SENP7, Sentrin-specific protease 7, Homo sapiens [Q9BQF6]

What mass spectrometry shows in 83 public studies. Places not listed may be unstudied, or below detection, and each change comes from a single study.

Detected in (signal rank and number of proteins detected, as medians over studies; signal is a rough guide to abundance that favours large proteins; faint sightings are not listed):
JJN-3 cells — rank 2300 of 8400 (1 study)
glioblastoma — rank 2100 of 5000 (2 studies, 1700 to 2600)
OCI-Ly1 cells — rank 2900 of 7900 (1 study)
peripheral blood mononuclear cells — rank 2600 of 5700 (2 studies, 1300 to 3800)
kidney organoids — rank 2300 of 4200 (1 study)
NCI-H929 cells — rank 3400 of 8500 (1 study)
D283 Med cells — rank 4000 of 9600 (1 study)
iPSC-derived neural cells — rank 3700 of 8300 (1 study)
HepG2 cells — rank 3500 of 7300 (3 studies, 2800 to 4100)
lentoid bodies — rank 3900 of 8700 (1 study)
CD4+ T cells — rank 3800 of 7700 (2 studies, 2600 to 4900)
peripheral blood leukemia cells — rank 3300 of 5800 (1 study)
ovarian clear cell carcinoma cells — rank 3500 of 6100 (1 study)
SUM159PT cells — rank 3400 of 5600 (1 study)
BT-474 cells — rank 3400 of 5600 (1 study)
22Rv1 cells — rank 3900 of 7300 (1 study)
HEK293 cells — rank 4300 of 8900 (3 studies, 2600 to 6300)
MDA-MB-231-LM2 cells — rank 3400 of 5600 (1 study)
naive T cells — rank 3400 of 5400 (1 study)
CD4+CCR6+ T cells — rank 3300 of 5000 (1 study)
NCI-H660 cells — rank 4600 of 9500 (1 study)
CD34+ hematopoietic stem/progenitor cells — rank 4000 of 7000 (1 study)
memory T cells — rank 3700 of 5500 (1 study)
T47D cells — rank 3800 of 5600 (1 study)
RC-K8 cells — rank 4500 of 7800 (1 study)
LNCaP cells — rank 4500 of 7600 (2 studies, 3200 to 5700)
iPSC-derived cardiac cells — rank 4300 of 6800 (1 study)
KBM-7 cells — rank 4500 of 7500 (1 study)
MM.1S cells — rank 4800 of 8300 (1 study)
KYSE-270 cells — rank 4800 of 8300 (1 study)
SH-SY5Y cells — rank 5200 of 9400 (2 studies, 4800 to 5600)
embryonic stem cells — rank 5300 of 9300 (2 studies, 4400 to 6100)
TT cells — rank 4900 of 8100 (1 study)
embryoid bodies — rank 5200 of 9000 (1 study)
iPSC-derived neurons — rank 4800 of 7500 (2 studies, 4200 to 5400)
OVCAR-3 cells — rank 4800 of 7300 (1 study)
fibroblasts (Homo sapiens with Murine respirovirus) — rank 4800 of 7300 (1 study)
MCF7 cells — rank 5200 of 8400 (2 studies, 4600 to 5700)
fibroblasts — rank 4800 of 7300 (1 study)
HEK293T cells — rank 5000 of 7800 (2 studies, 5000 to 5100)
SEM cells — rank 5200 of 8100 (1 study)
iPSC-derived macrophages — rank 5600 of 9100 (1 study)
neural progenitor cells — rank 5100 of 7500 (2 studies, 4900 to 5300)
medulloblastoma — rank 5400 of 8200 (1 study)
iPSC-derived neuronal cells — rank 5200 of 7600 (1 study)
medulloblastoma tumor — rank 5500 of 8300 (1 study)
NALM-6 cells — rank 5400 of 8100 (1 study)
glioma stem cells — rank 5600 of 8500 (2 studies, 4800 to 6500)
K562 cells — rank 5600 of 8100 (1 study)
MDA-MB-468 cells — rank 5600 of 8200 (2 studies, 3700 to 7500)
foreskin fibroblasts — rank 5900 of 9000 (1 study)
COR-L24 cells — rank 5800 of 8500 (1 study)
Merkel cell carcinoma xenograft tumor (Homo sapiens with Mus musculus) — rank 6700 of 11000 (1 study)
IMR-90 cells — rank 6100 of 8800 (1 study)
iPSC-derived cardiomyocytes — rank 7100 of 11000 (1 study)
LS180 cells — rank 7200 of 11000 (1 study)

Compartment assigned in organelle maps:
nucleus (UniProt gives cytoplasm) — NCI-H1568 cells, NCI-H2009 cells, HEK293 cells, iNeurons
nucleus, including speckles (UniProt gives cytoplasm) — MCF7 cells, NCI-H322 cells, U251 cells

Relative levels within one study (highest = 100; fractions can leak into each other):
biliary tract cancer cell lines 100, haematopoietic and lymphoid cancer cell lines 90, autonomic ganglia cancer cell lines 81, bone cancer cell lines 79, down to pleura cancer cell lines 36
HCC1569 cells 100, MCF7 cells 96, LCC2 cells 73, HCC70 cells 69, down to SK-BR-3 cells 47
CAL-51 cells 100, MCF7 cells 87, T47D cells 82, HCC1143 cells 71, down to HCC38 cells 41
TALL-104 cells 100, COG-LL-355h cells 84, CCRF-HSB-2 cells 79, PEER cells 76, down to MOLT-16 cells 37

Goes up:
covalent PIN1 inhibitor CL74 vs DMSO — cultured human cells — 1.4-fold (n=2)
embryoid body differentiation vs undifferentiated stem cells — embryoid bodies differentiated from human H9 embryonic stem cells vs human H9 embryonic stem cells — 1.6-fold (n=3)
embryoid body differentiation vs undifferentiated stem cells — embryoid bodies differentiated from human HS980 embryonic stem cells vs human HS980 embryonic stem cells — 1.4-fold (n=3)
cPDS vs untreated — human HEK293T cells — 2-fold (n=5)
day 7 of neuronal induction vs undifferentiated iPSCs — human iPSC-derived cells carrying doxycycline-inducible NGN2, cultured feeder-free — 2-fold (n=3)
day 14 of neuronal induction vs undifferentiated iPSCs — human iPSC-derived cells carrying doxycycline-inducible NGN2, cultured feeder-free — 1.7-fold (n=3)
day 17 of differentiation vs day 0 — human induced pluripotent stem cells differentiated into keratinocytes in culture — 1.9-fold (n=5)
day 3 of neuronal differentiation vs undifferentiated iPSCs — human KOLF2.1J iPSCs differentiated into neurons in culture — 5-fold (n=5)
day 7 of neuronal differentiation vs undifferentiated iPSCs — human KOLF2.1J iPSCs differentiated into neurons in culture — 9.4-fold (n=5)
day 10 of neuronal differentiation vs undifferentiated iPSCs — human KOLF2.1J iPSCs differentiated into neurons in culture — 6.6-fold (n=5)
day 14 of neuronal differentiation vs undifferentiated iPSCs — human KOLF2.1J iPSCs differentiated into neurons in culture — 5.6-fold (n=5); this study has 2 more such comparisons
day 5 vs day 3 of doxycycline-induced NGN3 differentiation — human NGN3-inducible iPSC-derived neurons (NGN3m line) differentiated in culture — quantified only in Day 5 (n=3)
TGF-β1 (10 days) vs untreated — human MCF10A cells — 1.3-fold (n=2)
long-term estrogen-deprived (LTED) cells in their own estrogen-free medium vs parental cells in normal medium — human MCF7 breast cancer cells — 1.6-fold (n=3)

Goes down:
riboflavin-deficient vs 1 µM riboflavin medium, 144 h — human A375 melanoma cells — 1.7-fold (n=5)
EBV infection (2 days) vs uninfected — primary B cells isolated from human peripheral blood and cultured — 1.8-fold (n=3)
EBV infection (4 days) vs uninfected — primary B cells isolated from human peripheral blood and cultured — 2.8-fold (n=3)
EBV infection (7 days) vs uninfected — primary B cells isolated from human peripheral blood and cultured — 2.5-fold (n=3)
EBV infection (14 days) vs uninfected — primary B cells isolated from human peripheral blood and cultured — 2.5-fold (n=3)
EBV infection (28 days) vs uninfected — primary B cells isolated from human peripheral blood and cultured — 2-fold (n=3)
covalent PIN1 inhibitor CL41 vs DMSO — cultured human cells — 1.4-fold (n=2)
5 µM FRB44 vs untreated — patient-derived GNS166 glioma stem cells cultured as adherent neural stem cell cultures — 1.6-fold (n=4)
hypoxia (1% O2, 1 week) vs normoxia (21% O2) — human HEK293 wild-type cells — quantified only in Normoxia (n=3)
MG132 vs DMSO in complete medium — human HEK293T cells — 1.5-fold (n=4)
MG132 vs DMSO in cysteine-free medium — human HEK293T cells — 2.6-fold (n=4)
acetaminophen vs DMSO vehicle — human HepG2 hepatoma cells — 1.6-fold (n=3)
replicative senescent vs proliferative, both ATP-supplemented — NP-40-insoluble fraction of human IMR90 lung fibroblasts — 1.5-fold (n=4)
stimulation (anti-CD3/CD28, IL-12, IL-18, 18 h) vs IL-2 only — IL-2 expanded human MAIT cells isolated from blood and cultured — 1.7-fold (n=4)
palbociclib (7 days) vs DMSO, in serum-containing medium — human MDA-MB-231 breast cancer cells — 1.4-fold (n=2)
palbociclib (7 days) vs DMSO, serum-free medium for the last 24 h — human MDA-MB-231 breast cancer cells — 1.6-fold (n=3)

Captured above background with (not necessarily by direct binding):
anti-DCAF1 pull-down vs IgG pull-down, VPR08 (300)-treated cells — immunoprecipitates from human JJN3 myeloma cells — quantified only in DCAF1 VPR08 300 (n=3)

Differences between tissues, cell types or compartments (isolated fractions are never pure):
nucleus vs cytosol, resting cells — Homo sapiens CD4+ T cells — 8.4-fold higher (n=3)

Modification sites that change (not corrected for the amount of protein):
S11 phosphorylation (Q9BQF6): 10% serum (10 min) vs untreated — human BT-474 cells — 7-fold higher (n=4)
S11 phosphorylation (Q9BQF6): 10% serum (10 min) vs untreated — human cardiac myocytes (HCM) in culture — 3.9-fold higher (n=4)
S11 phosphorylation (Q9BQF6): Prostetin (250 nM, 1 h) vs DMSO, both stimulated with bFGF — human D425 medulloblastoma cells — 1.4-fold lower (n=3)
S11 phosphorylation (Q9BQF6): 10% serum (10 min) vs untreated — human DLD-1 cells — 3.6-fold higher (n=4)
S11 phosphorylation (Q9BQF6): MRTX1257 (24 h) vs DMSO — human NCI-H358 lung cancer cells — 1.7-fold lower (n=4)
S11 phosphorylation (Q9BQF6): 10% serum (10 min) vs untreated — human HaCaT cells — 150-fold higher (n=4)
S11 phosphorylation (Q9BQF6): 10% serum (10 min) vs untreated — human ML-1 cells — 2.7-fold higher (n=4)
S24 phosphorylation (Q9BQF6): 30 min anti-IgM stimulation vs unstimulated, both with DMSO solvent — human BL-2 Burkitt lymphoma cells — 2.2-fold higher (n=2)
S24 phosphorylation (Q9BQF6): glucagon vs vehicle — human hepatocellular carcinoma cells, phosphopeptide-enriched — quantified only in glucagon (n=4)
S24 phosphorylation (Q9BQF6): additional 10% serum (10 min) vs untreated — human SU-DHL-4 cells — 2.9-fold higher (n=4)
S25 phosphorylation (Q9BQF6): glucagon vs vehicle — human hepatocellular carcinoma cells, phosphopeptide-enriched — quantified only in glucagon (n=4)
S443 and/or S444 phosphorylation (Q9BQF6): activation for 6 h vs unstimulated — human Jurkat T cells — 2-fold higher (n=3)
S443 and/or S444 phosphorylation (Q9BQF6): cisplatin for 24 h vs untreated, V5-CT45 cells — human OVCAR5 ovarian cancer cells — 2.1-fold higher (n=4)
S46 phosphorylation (Q9BQF6): vvDD-IL2 vaccinia virus infection vs mock — human PANC-1 pancreatic carcinoma cells — 2.1-fold lower (n=4)